# PI 18:0_20:2

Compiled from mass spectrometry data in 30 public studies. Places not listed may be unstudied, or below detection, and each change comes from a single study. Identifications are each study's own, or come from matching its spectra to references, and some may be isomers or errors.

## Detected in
• liver (Mus musculus) | 4 studies
• blood plasma (Mus musculus) | 3 studies
• blood plasma (Homo sapiens) | 2 studies
• left ventricle (Homo sapiens) | 2 studies
• skeletal muscle (Danio rerio) | 1 study
• HEK293 cells (Homo sapiens) | 1 study
• K562 cells (Homo sapiens) | 1 study
• tongue (Homo sapiens) | 1 study
• A375 cells (Homo sapiens) | 1 study
• A549 cells (Homo sapiens) | 1 study
• A549 cells (Homo sapiens with Rickettsia parkeri) | 1 study
• HCT116 spheroids (Homo sapiens) | 1 study
• MDA-MB-231 cells (Homo sapiens) | 1 study
• MIA PaCa-2 cells (Homo sapiens) | 1 study
• Hep3B cells (Homo sapiens) | 1 study
• RCC4 cells (Homo sapiens) | 1 study
• HT-1080 cells (Homo sapiens) | 1 study
• C2C12 cells (Mus musculus) | 1 study
• adrenal gland (Mus musculus) | 1 study
• brown adipose tissue (Mus musculus) | 1 study
• ear skin (Mus musculus) | 1 study
• kidney (Mus musculus) | 1 study
• skeletal muscle (Mus musculus) | 1 study
• small intestine (Mus musculus) | 1 study
• testis (Mus musculus) | 1 study
• heart (Mus musculus) | 1 study
• basal ganglia (Mus musculus) | 1 study
• cerebellum (Mus musculus) | 1 study
• hypothalamus (Mus musculus) | 1 study
• medulla (Mus musculus) | 1 study
• midbrain (Mus musculus) | 1 study
• pons (Mus musculus) | 1 study
• thalamus (Mus musculus) | 1 study
• KPC cells (Mus musculus) | 1 study
• heart ventricle (Mus musculus) | 1 study
• liver tumor (Mus musculus) | 1 study
• bone marrow-derived macrophages (Mus musculus) | 1 study
• spleen (Myotis lucifugus) | 1 study
• spleen (Myotis lucifugus with Pseudogymnoascus destructans) | 1 study
• blood plasma (Rattus norvegicus) | 1 study

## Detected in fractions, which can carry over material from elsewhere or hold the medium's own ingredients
• skeletal muscle, mitochondria (Homo sapiens) | 1 study
• kidney cortex, mitochondria (Rattus norvegicus) | 1 study

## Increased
• ranolazine vs no ranolazine, in vemurafenib-resistant cells — human A375 melanoma cells — 2.3-fold (n=4)
• Fads2 knockout vs wild type — adrenal gland of 8-10 week old male C57BL/6J mice — 24-fold (n=3)
• swim training (4 weeks) vs non-swimming — blood plasma of adult male FVB/N mice — 1.5-fold (n=6)
• lauric acid-rich diet vs normal chow, both with vehicle — plasma of female mice with experimental autoimmune encephalomyelitis — 25-fold (n=9)
• LPS plus IFNγ vs untreated — bone marrow-derived macrophages from mice — 3.8-fold (n=4)
• Fads2 knockout vs wild type — ear skin of 8-10 week old male C57BL/6J mice — 1.8-fold (n=3)
• swim training (4 weeks) vs non-swimming — hearts (ventricles) of adult male FVB/N mice — 2-fold (n=6)
• alkylglycerol diet vs standard chow, in non-transgenic mice — ventricles of 26-week-old female mice — 1.6-fold (n=11)
• Fads2 knockout vs wild type — kidney of 8-10 week old male C57BL/6J mice — 4.1-fold (n=3)
• Fads2 knockout vs wild type — liver of 8-10 week old male C57BL/6J mice — 9.9-fold (n=3)
• acute 5% CCl4 vs olive oil control — liver of adult male mice — 1.8-fold (n=6)
• Fads2 knockout vs wild type — skeletal muscle of 8-10 week old male C57BL/6J mice — 4.4-fold (n=3)
• Fads2 knockout vs wild type — small intestine of 8-10 week old male C57BL/6J mice — 5.3-fold (n=3)
• Fads2 knockout vs wild type — testis of 8-10 week old male C57BL/6J mice — 22-fold (n=3)

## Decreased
• vemurafenib-resistant vs parental — human A375 melanoma cells — 5.2-fold (n=4)
• high-fat diet vs low-fat control diet, before meal — blood plasma of rats fed a high-fat diet vs blood plasma of rats fed a low-fat control diet — 2.2-fold (n=10)
• alkylglycerol diet vs standard chow, in non-transgenic mice — blood plasma of 26-week-old female mice — 1.7-fold (n=11)
• streptozotocin-induced diabetes (16 weeks) vs non-diabetic vehicle — blood plasma of adult male FVB/NJ mice — 1.7-fold (n=6)
• outer layer of 3D spheroid vs 2D monolayer — human HCT 116 colon carcinoma cells — 1.9-fold (n=4)

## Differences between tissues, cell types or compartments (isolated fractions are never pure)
• cerebellum vs cerebral cortex, both 16 weeks old — Mus musculus — 30-fold higher (n=16)